== TCDM_07969 (Kinesin) in Trypanosoma cruzi ==

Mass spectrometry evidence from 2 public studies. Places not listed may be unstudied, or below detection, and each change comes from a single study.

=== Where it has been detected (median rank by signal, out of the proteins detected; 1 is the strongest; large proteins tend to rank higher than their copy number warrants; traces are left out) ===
cultured cells (Trypanosoma cruzi with Rattus norvegicus)  rank 980 of 3100 (1 study)
cultured cells  rank 1700 of 3400 (2 studies, 1500 to 1900)

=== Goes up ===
Trypanosoma cruzi Sylvio X10 amastigotes purified from infected H9-C2 cardiomyocyte cultures vs Trypanosoma cruzi Sylvio X10 epimastigotes from axenic culture; amastigotes vs epimastigotes: 1.8x (n=4)